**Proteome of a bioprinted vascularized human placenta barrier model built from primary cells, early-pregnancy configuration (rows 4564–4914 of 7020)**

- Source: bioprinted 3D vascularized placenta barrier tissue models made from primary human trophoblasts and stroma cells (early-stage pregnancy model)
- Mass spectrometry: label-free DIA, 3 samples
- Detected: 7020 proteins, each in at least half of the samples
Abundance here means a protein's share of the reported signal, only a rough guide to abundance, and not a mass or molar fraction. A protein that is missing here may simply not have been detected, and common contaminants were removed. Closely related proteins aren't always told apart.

rank	gene	amount (ppm)	detected in
4564	SRSF9	7.1	3/3
4565	TPRKB	7.1	3/3
4566	ADAMTS12	7.1	3/3
4567	GOLPH3L	7.1	3/3
4568	FNBP1	7.1	3/3
4569	YIPF1	7.1	3/3
4570	LRWD1	7.1	3/3
4571	YTHDF3	7.1	3/3
4572	MISP	7.1	3/3
4573	WDR41	7.1	3/3
4574	JPT1	7	3/3
4575	ORC3	7	3/3
4576	HLA-H	7	3/3
4577	TTI1	7	3/3
4578	RPP38	7	3/3
4579	MT-CO1	7	3/3
4580	ATPAF1	7	3/3
4581	ATOX1	7	3/3
4582	UBE2C	7	3/3
4583	MSTO1	7	3/3
4584	MBD2	7	3/3
4585	RIOK2	7	3/3
4586	MT-ND4	7	3/3
4587	ABCB7	7	3/3
4588	PLD2	7	3/3
4589	AKAP8L	7	3/3
4590	WRN	7	3/3
4591	LCLAT1	7	3/3
4592	CLDN5	7	3/3
4593	CHMP2B	7	3/3
4594	TMEM230	7	3/3
4595	TIMM29	7	3/3
4596	MIEN1	7	3/3
4597	PITPNM1	7	3/3
4598	PLXNB1	7	3/3
4599	APOL3	7	3/3
4600	PPIL1	7	3/3
4601	SMARCA4	7	3/3
4602	ATG2A	7	3/3
4603	PALMD	6.9	3/3
4604	AP5Z1	6.9	3/3
4605	NOB1	6.9	3/3
4606	MPHOSPH10	6.9	3/3
4607	WDR45	6.9	3/3
4608	TMEM120A	6.9	3/3
4609	GHITM	6.9	3/3
4610	SAFB2	6.9	3/3
4611	KMT2D	6.9	3/3
4612	ITFG1	6.9	3/3
4613	ZWILCH	6.9	3/3
4614	SLC39A10	6.9	3/3
4615	TYW5	6.9	3/3
4616	TUBB1	6.9	3/3
4617	PBRM1	6.8	3/3
4618	PRKAA2	6.8	3/3
4619	TRIM65	6.8	3/3
4620	CYB5R2	6.8	3/3
4621	ZNF598	6.8	3/3
4622	GATAD2A	6.8	3/3
4623	CWC22	6.8	3/3
4624	PSG5	6.8	3/3
4625	QKI	6.8	3/3
4626	INTS10	6.8	3/3
4627	PYROXD1	6.8	3/3
4628	NRBP2	6.8	3/3
4629	FADD	6.8	3/3
4630	POLR2L	6.8	3/3
4631	CNNM4	6.8	3/3
4632	MYO5B	6.8	3/3
4633	DBR1	6.8	3/3
4634	MBOAT2	6.8	3/3
4635	CNOT11	6.8	3/3
4636	SNX29	6.8	3/3
4637	TPD52L1	6.8	3/3
4638	CUL7	6.8	3/3
4639	TDRKH	6.7	3/3
4640	NENF	6.7	3/3
4641	NCBP3	6.7	3/3
4642	VARS2	6.7	3/3
4643	COX6B1	6.7	3/3
4644	FBXO4	6.7	3/3
4645	HAUS6	6.7	3/3
4646	IGFBP5	6.7	3/3
4647	GMPR	6.7	3/3
4648	IBA57	6.7	3/3
4649	WDR54	6.7	3/3
4650	NAAA	6.7	3/3
4651	EXT2	6.7	3/3
4652	RTN4IP1	6.7	3/3
4653	CTNNAL1	6.7	3/3
4654	CHCHD3	6.7	3/3
4655	HMGA2	6.6	3/3
4656	TRPA1	6.6	3/3
4657	DNAJB6	6.6	3/3
4658	GPHN	6.6	3/3
4659	MRPL18	6.6	3/3
4660	PIN1	6.6	3/3
4661	SEC11C	6.6	3/3
4662	FGD5	6.6	3/3
4663	TARBP1	6.6	3/3
4664	SPINT2	6.6	3/3
4665	GALNT10	6.6	3/3
4666	CTDNEP1	6.6	3/3
4667	ZMYND8	6.6	3/3
4668	SEC14L1	6.6	3/3
4669	SYNRG	6.6	3/3
4670	ME3	6.6	3/3
4671	UGT1A6	6.6	3/3
4672	GNG5B	6.6	2/3
4673	UXS1	6.6	3/3
4674	NOTCH3	6.6	3/3
4675	FCSK	6.6	3/3
4676	IFIT1	6.6	3/3
4677	UBQLN1	6.5	3/3
4678	SCYL3	6.5	3/3
4679	TMEM222	6.5	3/3
4680	TMEM97	6.5	3/3
4681	NOTCH1	6.5	3/3
4682	RECK	6.5	3/3
4683	MTSS2	6.5	3/3
4684	CBLB	6.5	3/3
4685	USP40	6.5	3/3
4686	CYP2J2	6.5	3/3
4687	CHKB	6.5	3/3
4688	GRN	6.5	3/3
4689	KIAA0930	6.5	3/3
4690	COMMD1	6.5	3/3
4691	CCDC51	6.5	3/3
4692	CMTM6	6.5	3/3
4693	S1PR1	6.5	3/3
4694	SLC1A3	6.5	3/3
4695	PFKFB2	6.5	3/3
4696	NFXL1	6.5	3/3
4697	SMAD4	6.5	3/3
4698	URI1	6.5	3/3
4699	GRB7	6.4	3/3
4700	BTD	6.4	3/3
4701	ESRP2	6.4	3/3
4702	WDFY3	6.4	3/3
4703	AKAP10	6.4	3/3
4704	KBTBD2	6.4	3/3
4705	TIMM23	6.4	3/3
4706	FAM83H	6.4	3/3
4707	UTP15	6.4	3/3
4708	VMA12	6.4	3/3
4709	SYS1	6.4	3/3
4710	CTTNBP2NL	6.4	3/3
4711	PLEKHA2	6.4	3/3
4712	TRAF2	6.4	3/3
4713	RPF2	6.4	3/3
4714	ZNG1A	6.4	3/3
4715	UTP14A	6.4	3/3
4716	BGN	6.3	3/3
4717	LPCAT4	6.3	3/3
4718	AMFR	6.3	3/3
4719	DOCK10	6.3	3/3
4720	PRSS23	6.3	3/3
4721	RPL26	6.3	3/3
4722	MT-ND5	6.3	3/3
4723	MIF4GD	6.3	3/3
4724	SPOUT1	6.3	3/3
4725	LSM14A	6.3	3/3
4726	CRELD2	6.3	3/3
4727	SETDB1	6.3	3/3
4728	TBXAS1	6.3	3/3
4729	BID	6.3	3/3
4730	GGA1	6.3	3/3
4731	LUC7L	6.3	3/3
4732	TSC1	6.3	3/3
4733	ISG20	6.3	3/3
4734	GGT1	6.3	3/3
4735	TPST2	6.3	3/3
4736	ACYP2	6.3	3/3
4737	MXRA7	6.3	3/3
4738	PPP1R14B	6.3	3/3
4739	MTPAP	6.3	3/3
4740	CCDC186	6.2	3/3
4741	TSC22D1	6.2	3/3
4742	SOS1	6.2	3/3
4743	TIMP2	6.2	3/3
4744	SCO2	6.2	3/3
4745	KIN	6.2	3/3
4746	ARMCX1	6.2	3/3
4747	FNBP4	6.2	3/3
4748	SMPD1	6.2	3/3
4749	EPHB4	6.2	3/3
4750	ERCC5	6.2	3/3
4751	CHMP1A	6.2	3/3
4752	ITSN2	6.2	3/3
4753	ARRDC1	6.2	3/3
4754	DNAH11	6.2	3/3
4755	ENTPD4	6.2	3/3
4756	TSPAN3	6.2	2/3
4757	UCKL1	6.2	3/3
4758	RBM22	6.2	3/3
4759	CILP2	6.2	3/3
4760	CLCN7	6.1	3/3
4761	NBN	6.1	3/3
4762	UNC119B	6.1	3/3
4763	DAGLB	6.1	3/3
4764	POLD2	6.1	3/3
4765	RSRC2	6.1	3/3
4766	PPP1R12C	6.1	3/3
4767	HDHD2	6.1	3/3
4768	KIDINS220	6.1	3/3
4769	UPRT	6.1	3/3
4770	ARFIP2	6.1	3/3
4771	TUBGCP4	6.1	3/3
4772	NTAN1	6.1	3/3
4773	DNAJC19	6.1	3/3
4774	MAP7	6.1	3/3
4775	IGFBP2	6.1	3/3
4776	BLOC1S1	6.1	3/3
4777	ASS1	6	3/3
4778	STK25	6	3/3
4779	COA6	6	3/3
4780	CHMP4A	6	2/3
4781	LARP4	6	3/3
4782	INTS7	6	3/3
4783	SLC35A2	6	3/3
4784	TLK1	6	3/3
4785	MAPKAPK5	6	2/3
4786	NHSL3	6	3/3
4787	SERINC3	6	3/3
4788	BTF3L4	6	3/3
4789	GAS6	6	3/3
4790	CARD8	5.9	3/3
4791	SEMA4B	5.9	3/3
4792	ITPRID2	5.9	3/3
4793	UBE2D1	5.9	3/3
4794	SELENBP1	5.9	3/3
4795	AGAP3	5.9	3/3
4796	ARHGAP10	5.9	3/3
4797	DGAT1	5.9	3/3
4798	RAB29	5.9	3/3
4799	PLAT	5.9	3/3
4800	THBD	5.9	3/3
4801	SNX14	5.9	3/3
4802	QPCTL	5.9	3/3
4803	TBL1XR1	5.9	3/3
4804	GTF2H2	5.9	3/3
4805	ERCC2	5.9	3/3
4806	TRIM11	5.9	3/3
4807	UQCC1	5.9	3/3
4808	MET	5.8	3/3
4809	AKAP1	5.8	3/3
4810	NUP35	5.8	3/3
4811	TTC1	5.8	3/3
4812	ERI3	5.8	3/3
4813	PEX6	5.8	3/3
4814	SEC61A2	5.8	3/3
4815	DNAJC9	5.8	3/3
4816	ACTR6	5.8	3/3
4817	PCID2	5.8	3/3
4818	SLC7A11	5.8	3/3
4819	IGBP1	5.8	3/3
4820	CDYL	5.7	3/3
4821	RBM27	5.7	3/3
4822	SLC20A2	5.7	3/3
4823	TCOF1	5.7	3/3
4824	MRM1	5.7	3/3
4825	ZNF618	5.7	3/3
4826	RXRA	5.7	3/3
4827	SUCO	5.7	3/3
4828	HIKESHI	5.7	3/3
4829	FBLN5	5.7	3/3
4830	FEM1B	5.7	3/3
4831	MAPK7	5.7	3/3
4832	NKIRAS2	5.7	3/3
4833	ARHGAP21	5.7	3/3
4834	C1QTNF3	5.7	3/3
4835	EIF1AY	5.6	3/3
4836	CAMLG	5.6	3/3
4837	SP100	5.6	3/3
4838	ATP6V0A2	5.6	3/3
4839	DDX3Y	5.6	3/3
4840	RIC1	5.6	3/3
4841	RAB1C	5.6	3/3
4842	NOL6	5.6	3/3
4843	PPT2	5.6	3/3
4844	ABRACL	5.6	3/3
4845	MT-ND1	5.6	3/3
4846	KYAT1	5.6	3/3
4847	TIMM17B	5.6	3/3
4848	MED14	5.6	3/3
4849	ORC5	5.6	3/3
4850	RPE	5.6	3/3
4851	CNEP1R1	5.6	3/3
4852	SEC22A	5.6	3/3
4853	FBLIM1	5.6	3/3
4854	LPIN2	5.6	3/3
4855	RPRD2	5.6	3/3
4856	TMCO4	5.6	3/3
4857	IFIT3	5.6	3/3
4858	TMEM14C	5.6	3/3
4859	CGB1	5.5	3/3
4860	KCTD5	5.5	3/3
4861	POLA2	5.5	3/3
4862	GFOD1	5.5	3/3
4863	VPS13D	5.5	3/3
4864	SPATS2	5.5	3/3
4865	WDR62	5.5	3/3
4866	CCS	5.5	3/3
4867	FN3K	5.5	3/3
4868	PFKFB3	5.5	3/3
4869	TIMM13	5.5	3/3
4870	FAM118B	5.5	3/3
4871	PDCD5	5.5	3/3
4872	HSD3B2	5.5	3/3
4873	HGH1	5.5	3/3
4874	PPIE	5.5	3/3
4875	EIF1AX	5.5	3/3
4876	RAD17	5.5	2/3
4877	TMSB10	5.5	3/3
4878	WWC3	5.5	3/3
4879	PGF	5.5	3/3
4880	ZFYVE26	5.5	3/3
4881	HSP90AB3P	5.5	3/3
4882	HDAC7	5.5	3/3
4883	PRRC2A	5.5	3/3
4884	AKR1C2	5.5	3/3
4885	CIP2A	5.5	3/3
4886	SLC39A11	5.5	3/3
4887	TRMT2A	5.5	3/3
4888	HYCC2	5.5	3/3
4889	EXOSC6	5.4	3/3
4890	ARHGAP12	5.4	3/3
4891	CCND1	5.4	3/3
4892	ARB2A	5.4	3/3
4893	COMMD5	5.4	3/3
4894	GHDC	5.4	3/3
4895	MAPK9	5.4	3/3
4896	CCDC88A	5.4	3/3
4897	IP6K1	5.4	3/3
4898	FLCN	5.4	3/3
4899	VANGL1	5.4	3/3
4900	ZNF638	5.4	3/3
4901	CD69	5.4	3/3
4902	CHAC2	5.4	3/3
4903	USP28	5.4	3/3
4904	ELOVL5	5.4	3/3
4905	PTGS1	5.4	3/3
4906	CPN1	5.4	3/3
4907	ETS1	5.4	3/3
4908	CCDC86	5.4	3/3
4909	ABCA12	5.4	3/3
4910	HPS3	5.4	3/3
4911	RAB20	5.4	3/3
4912	BORCS6	5.4	3/3
4913	DUSP23	5.4	3/3
4914	TFB2M	5.4	3/3